## NFIB (Nuclear factor 1) in Equus caballus

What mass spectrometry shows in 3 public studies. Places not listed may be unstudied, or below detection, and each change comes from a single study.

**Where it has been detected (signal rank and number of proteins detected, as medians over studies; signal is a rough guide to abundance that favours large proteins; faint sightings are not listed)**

  endometrium	rank 1000 of 2000 (1 study)
  common digital extensor tendon	rank 1800 of 3800 (1 study)
  superficial digital flexor tendon	rank 2200 of 4600 (1 study)
  right atrium	rank 2300 of 4800 (1 study)
  right ventricle	rank 2300 of 4600 (1 study)
  left atrium	rank 2300 of 4500 (1 study)
  deep digital flexor tendon	rank 2200 of 3900 (1 study)
  left ventricle	rank 2500 of 4500 (1 study)